**Q9NX12 Integral membrane protein 2, Homo sapiens**

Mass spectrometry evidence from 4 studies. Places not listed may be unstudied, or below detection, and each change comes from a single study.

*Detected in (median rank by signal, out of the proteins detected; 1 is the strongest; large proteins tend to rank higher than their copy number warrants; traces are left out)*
coronary artery smooth muscle cells	rank 1500 of 3600 (2 studies, 1000 to 1900)
gingival fibroblasts (Homo sapiens with Human alphaherpesvirus 1)	rank 2100 of 5200 (1 study)
T24 cells	rank 3800 of 5700 (1 study)